F9 (Coagulation factor IX) in Homo sapiens

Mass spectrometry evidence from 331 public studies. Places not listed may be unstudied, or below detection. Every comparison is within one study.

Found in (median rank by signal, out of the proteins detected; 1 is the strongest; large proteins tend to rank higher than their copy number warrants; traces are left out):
aortic valve  no. 190 of 3800 (1 study)
surgical drain fluid  no. 150 of 1700 (1 study)
meninges  no. 220 of 3100 (1 study)
lens capsule  no. 110 of 680 (2 studies, 78 to 140)
dentin  no. 46 of 120 (1 study)
vertebral bone  no. 84 of 360 (1 study)
femoral artery  no. 350 of 3600 (1 study)
thoracic aorta  no. 500 of 6800 (1 study)
follicular fluid  no. 160 of 590 (2 studies, 140 to 180)
drain fluid  no. 260 of 1500 (1 study)
exhaled breath condensate  no. 110 of 270 (1 study)
kidney cortex  no. 510 of 4600 (2 studies, 440 to 580)
exhaled breath condensate (Homo sapiens with Mycobacterium tuberculosis)  no. 120 of 240 (1 study)
heart  no. 430 of 3100 (4 studies, 160 to 840)
glomeruli  no. 310 of 1600 (3 studies, 260 to 330)
blood serum  no. 160 of 390 (24 studies, middle half 140 to 190)
sonicate fluid  no. 420 of 2700 (1 study)
carotid artery  no. 280 of 1200 (2 studies, 180 to 390)
carotid atherosclerotic plaque  no. 450 of 3000 (2 studies, 110 to 800)
blood plasma  no. 160 of 360 (55 studies, middle half 140 to 180)
kidney tubulointerstitium  no. 680 of 6800 (1 study)
interventricular septum  no. 650 of 5400 (1 study)
anterior lens capsule  no. 700 of 5500 (1 study)
blood plasma (Homo sapiens with Severe acute respiratory syndrome coronavirus 2)  no. 170 of 290 (1 study)
synovial fluid  no. 200 of 400 (2 studies, 170 to 230)
skull  no. 680 of 4200 (2 studies, 110 to 1300)
glomerulus  no. 430 of 1600 (6 studies, 190 to 510)
bile  no. 490 of 2000 (2 studies, 480 to 510)
kidney  no. 610 of 2900 (9 studies, middle half 390 to 740)
outer annulus fibrosus  no. 440 of 1500 (1 study)
skull bone marrow  no. 750 of 4300 (1 study)
kidney tubules  no. 860 of 5000 (1 study)
intestine  no. 570 of 2200 (1 study)
coronary artery  no. 370 of 880 (1 study)
infrarenal aorta  no. 620 of 2300 (1 study)
left ventricle  no. 950 of 5000 (5 studies, 590 to 1600)
heart left ventricle  no. 880 of 4300 (4 studies, 490 to 1800)
infected red blood cells (Plasmodium falciparum with Homo sapiens)  no. 590 of 1900 (1 study)
thyroid gland  no. 870 of 4100 (2 studies, 800 to 940)
thyroid  no. 600 of 1900 (3 studies, 580 to 1100)
cerebrospinal fluid  no. 440 of 1000 (17 studies, middle half 380 to 510)
right atrial appendage  no. 870 of 3900 (1 study)
paraganglioma  no. 830 of 3500 (1 study)
left atrial appendage  no. 670 of 2200 (1 study)
aqueous humor  no. 400 of 780 (5 studies, 260 to 530)
mural thrombus  no. 610 of 1700 (1 study)
lymph node  no. 680 of 2000 (1 study)
liver metastasis  no. 1300 of 7000 (1 study)
3D bone model  no. 900 of 3300 (1 study)
right atrium  no. 1100 of 5200 (2 studies, 1100 to 1200)
blood  no. 380 of 580 (1 study)
amniotic fluid  no. 670 of 1700 (2 studies, 500 to 850)
adrenal gland  no. 1300 of 6300 (3 studies, 570 to 2200)
left ventricle myocardium  no. 890 of 2700 (2 studies, 800 to 980)
olfactory mucosa  no. 1000 of 3300 (1 study)
seminal vesicle  no. 760 of 1800 (1 study)
wound fluid  no. 490 of 750 (1 study)
temporal artery  no. 1200 of 4200 (1 study)
bile duct  no. 530 of 880 (1 study)
placenta  no. 820 of 2000 (2 studies, 700 to 940)
lung  no. 1100 of 3400 (7 studies, 910 to 2900)
metastatic pancreatic ductal adenocarcinoma tumor  no. 1500 of 7000 (1 study)
liver spheroids  no. 1100 of 3600 (2 studies, 920 to 1400)
lymph node perfusate  no. 740 of 1500 (1 study)
occipital artery  no. 1300 of 4200 (1 study)
liver  no. 1400 of 4700 (20 studies, middle half 1200 to 1600)
ovary  no. 1200 of 3600 (2 studies, 820 to 1700)
urinary bladder  no. 1200 of 3100 (2 studies, 320 to 2000)
mitral valve  no. 1200 of 3000 (1 study)
right ventricle myocardium  no. 1200 of 2600 (1 study)
ovarian carcinoma  no. 1500 of 4400 (1 study)
left atrium  no. 1700 of 5300 (1 study)
pancreatic tumor  no. 2100 of 8200 (2 studies, 1300 to 2900)
hepatocyte spheroids  no. 1400 of 3400 (2 studies, 1300 to 1500)
exocrine pancreas  no. 2000 of 6700 (1 study)
tubulointerstitium  no. 870 of 1300 (1 study)
adrenal medulla  no. 1200 of 2400 (1 study)
craniopharyngioma  no. 1500 of 3600 (1 study)
pancreatic stroma  no. 1900 of 5300 (1 study)
prostate  no. 1300 of 2500 (3 studies, 1300 to 3900)
pleura  no. 2000 of 5500 (1 study)
skin  no. 2000 of 5200 (3 studies, 1800 to 2900)
vertebra bone marrow  no. 2000 of 5400 (1 study)
myocardium  no. 1500 of 2800 (1 study)
visceral adipose tissue  no. 1400 of 2500 (1 study)
head and neck squamous cell carcinoma tumor  no. 2700 of 9200 (1 study)
tear fluid  no. 1500 of 2900 (2 studies, 820 to 2300)
nasal mucosa  no. 1800 of 4000 (1 study)
pancreatic islets  no. 2200 of 5200 (2 studies, 1700 to 2600)
exocrine pancreas parenchyma  no. 2300 of 5900 (1 study)
breast  no. 2500 of 6600 (2 studies, 1800 to 3100)
esophagus  no. 2300 of 5800 (3 studies, 2100 to 2500)
hepatocytes  no. 2000 of 4300 (6 studies, 1300 to 2700)
bronchoalveolar lavage fluid  no. 1800 of 3200 (2 studies, 910 to 2700)
colon  no. 2400 of 5800 (2 studies, 1800 to 3100)
anus  no. 1600 of 2600 (1 study)
colon goblet cells  no. 2700 of 6800 (1 study)
tumor  no. 2800 of 6200 (1 study)
breast tumor  no. 2000 of 3100 (2 studies, 1700 to 2200)
colorectal tumor  no. 3200 of 8000 (2 studies, 2900 to 3500)
pelvis  no. 2700 of 5400 (1 study)
ovarian tumor  no. 3300 of 7700 (2 studies, 1800 to 4700)
pancreas  no. 3000 of 6300 (2 studies, 1900 to 4100)
skeletal muscle  no. 2500 of 4400 (2 studies, 2200 to 2900)
pancreatic neuroendocrine neoplasm  no. 3300 of 7000 (1 study)
primary hepatocytes  no. 2900 of 5400 (2 studies, 2700 to 3100)
colon mucosa  no. 2700 of 4600 (2 studies, 2500 to 2900)
colon organoids  no. 3400 of 7500 (1 study)
pelvis bone marrow  no. 3000 of 5500 (1 study)
lung tumor  no. 3300 of 6600 (3 studies, 1900 to 4000)
melanoma  no. 3200 of 6100 (2 studies, 2300 to 4100)
synovial membrane  no. 3600 of 7000 (1 study)
rectal cancer  no. 2800 of 4000 (1 study)
naive T cells  no. 3200 of 5400 (1 study)
medulloblastoma  no. 4300 of 8200 (1 study)
medulloblastoma tumor  no. 4400 of 8300 (1 study)
jejunal mucosa  no. 4000 of 6400 (1 study)
brain  no. 4100 of 6300 (1 study)
MRC-5 cells (Homo sapiens with Simian adenovirus Y25 with Severe acute respiratory syndrome coronavirus 2)  no. 4000 of 5900 (1 study)
MRC-5 cells  no. 4000 of 5900 (1 study)
soleus muscle  no. 4000 of 5800 (1 study)
articular chondrocytes  no. 4800 of 7200 (1 study)
lymphoma cell lines  no. 5900 of 9100 (1 study)

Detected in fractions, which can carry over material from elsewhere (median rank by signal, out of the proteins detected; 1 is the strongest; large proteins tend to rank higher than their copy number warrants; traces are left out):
aorta, anion exchange early peak  no. 89 of 1200 (1 study)
blood plasma, extracellular vesicles  no. 150 of 1400 (4 studies, 24 to 520)
blood plasma, depleted of abundant proteins  no. 110 of 660 (23 studies, middle half 90 to 140)
blood serum, depleted of abundant proteins  no. 120 of 740 (9 studies, middle half 100 to 120)
blood plasma, depleted of abundant proteins (Homo sapiens with Salmonella enterica)  no. 80 of 350 (1 study)
aorta, whole extract  no. 220 of 2000 (1 study)
MDA-MB-231 cells, exosomes  no. 160 of 530 (1 study)
aorta, anion exchange late peak  no. 300 of 1700 (1 study)
amniotic fluid, depleted of abundant proteins (Homo sapiens with Human cytomegalovirus)  no. 280 of 960 (1 study)
MHCCLM3 cells, extracellular vesicles  no. 400 of 1500 (1 study)
MHCC97L cells, extracellular vesicles  no. 410 of 1500 (1 study)
aorta, heparin cation exchange peak  no. 470 of 1900 (1 study)
3D bone model, culture medium  no. 630 of 2300 (1 study)

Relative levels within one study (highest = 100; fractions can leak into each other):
skull 100, pelvis 44, vertebra 26
fractions of blood plasma: depleted of abundant proteins 100, whole 35, extracellular vesicles 32
fractions of aorta: anion exchange early peak 100, anion exchange late peak 5, whole extract 5
fractions of aorta: whole extract 100, anion exchange late peak 61, heparin cation exchange peak 26
fractions of MDA-MB-231 cells: large extracellular vesicles 100, small extracellular vesicles 4, motile vesicles 1

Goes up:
severe calcific aortic stenosis vs non-stenotic controls — aortic valve tissue from human patients — 2x (n=9)
gastric carcinoma after surgery vs healthy controls — low molecular weight protein fraction of human serum — 2.3x (n=13)
end of surgery vs before surgery — serum of patients undergoing elective major surgery — 1.6x (n=20)
ventilator-associated pneumonia vs healthy controls — serum from human adults — 1.6x (n=4)
subarachnoid hemorrhage vs control — cerebrospinal fluid from human patients — 2x (n=4)
doxycycline-induced EWSR1-FLI1 knockdown vs untreated — human CHLA-10 Ewing sarcoma cells with doxycycline-inducible EWSR1-FLI1 shRNA — 1.9x (n=3)
cisplatin-resistant vs cisplatin-sensitive — human MDA-MB-231 triple-negative breast cancer cells — 2.5x (n=3)
E14 (1 µM, 18 h) vs DMSO — human MM.1S multiple myeloma cells — 2.5x (n=4)
BCL2 inhibitor (72 h) vs DMSO — human high-grade serous ovarian cancer cells — 2.1x (n=3)
2 days after wounding vs 1 day after wounding — full-thickness skin biopsies from leg wounds of healthy older adults — 1.3x (n=14)
CKD stage 3 vs healthy controls — urine of adult people — 47x (n=6)
CKD stage 5 vs healthy controls — urine of adult people — 270x (n=6)
CKD stage 5 vs CKD stage 1 — urine of adult people — 65x (n=9)
recipients 4 weeks after transplantation vs donors before transplantation — urine of people in living kidney transplantation — 5.7x (n=23)
recipients 1 year after transplantation vs donors before transplantation — urine of people in living kidney transplantation — 2.3x (n=4)
reconditioning with whole blood vs decellularized — tissue-engineered human veins — 5.8x (n=15)
osteoblastic vs osteolytic prostate cancer bone metastasis — decalcified lumbar vertebral cancellous bone from human cadavers — 1.9x (n=14)

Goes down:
adrenocortical tumour vs normal adrenal tissue — adrenal gland tissue from children — 1.9x (n=32)
EBV infection (4 days) vs uninfected — primary B cells isolated from human peripheral blood and cultured — 2.7x (n=3)
EBV infection (7 days) vs uninfected — primary B cells isolated from human peripheral blood and cultured — 2.6x (n=3)
preterm vs term birth, on day 1 of life — circulating extracellular vesicles from blood plasma of preterm neonates vs circulating extracellular vesicles from blood plasma of term neonates — 3.1x (n=5)
cholangiocarcinoma vs normal — abundant-protein-depleted serum from human adults — 1.6x (n=10)
4 months after COVID-19 vs acute phase — serum from human adults depleted of abundant proteins — 1.8x (n=16)
CHIR99021 plus IFN-gamma vs untreated — concentrated conditioned medium of human bone marrow-derived multipotent stromal cells cultured in serum-free medium — 1.7x (n=4)
triple-negative breast tumor vs matched adjacent non-tumor tissue — surgically resected breast tissue from patients with triple-negative breast cancer — 2x (n=9)
complicated lesion vs atheromatous plaque — human carotid artery tissue — quantified only in Atheroma (n=5)
doxycycline-induced EWSR1-ERG knockdown vs untreated — human CHLA-25 Ewing sarcoma cells with doxycycline-inducible EWSR1-ERG shRNA — 1.8x (n=3)
colon tumour vs non-tumour mucosa — extracellular vesicles isolated from the interstitium of human colon tissue — 7.5x (n=10)
doxycycline-induced EWSR1-ERG knockdown vs untreated — human EW-3 Ewing sarcoma cells with doxycycline-inducible EWSR1-ERG shRNA — 2.2x (n=3)
serum-free substitute vs fetal bovine serum at seeding, 1 week culture — 3D spheroids of primary human hepatocytes — 1.6x (n=4)
serum-free substitute vs fetal bovine serum at seeding, 2 weeks culture — 3D spheroids of primary human hepatocytes — 2.1x (n=4)
serum-free substitute vs fetal bovine serum at seeding, 3 weeks culture — 3D spheroids of primary human hepatocytes — 2.7x (n=4)
serum starvation (0.01% FBS, 1 day) vs complete medium — proliferative early-passage human IMR90 lung fibroblasts — 2.8x (n=3)
chromophobe renal cell carcinoma tumour vs adjacent healthy kidney tissue — adjacent non-tumour kidney tissue from patients with chromophobe renal cell carcinoma — 5.5x (n=10)
severe alcohol-related hepatitis vs healthy liver — RIPA-insoluble protein fraction of human liver tissue — 2.5x (n=11)
severe alcohol-related hepatitis vs alcohol-related cirrhosis — RIPA-insoluble protein fraction of human liver tissue — 2x (n=11)
lung tumor vs normal tumor-adjacent tissue — lung tissue of non-small cell lung cancer patients — 2x (n=25)
palbociclib (7 days) vs DMSO — serum-free culture medium of human MDA-MB-231 breast cancer cells — 1.8x (n=3)

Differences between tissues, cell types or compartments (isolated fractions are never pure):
anion exchange early peak vs protein extract — guanidine-HCl extracts of thoracic aortic aneurysm tissue from patients — 20x higher (n=3)
anion exchange late peak vs early peak — guanidine-HCl extracts of thoracic aortic aneurysm tissue from patients — 19x lower (n=3)
heparin cation exchange peak vs protein extract — guanidine-HCl extracts of thoracic aortic aneurysm tissue from patients — 4x lower (n=4)
hepatic stellate cells vs hepatocytes — Homo sapiens — quantified only in Hepatocytes (n=3)
left atrium vs left ventricle — human heart tissue biopsies from patients undergoing mitral valve surgery — 2.4x lower (n=3)
liver sinusoidal endothelial cells vs hepatocytes — Homo sapiens — quantified only in Hepatocytes (n=3)
stroma vs tumor epithelium — Homo sapiens — 2.1x higher (n=15)
skull vs pelvis — Homo sapiens — 2.3x higher (n=15)
skull vs vertebra — Homo sapiens — 3.9x higher (n=15)
subacromial bursa vs supraspinatus tendon — Homo sapiens — 1.6x lower (n=7)
synovial fluid vs blood plasma — Homo sapiens — 2.6x lower (n=9)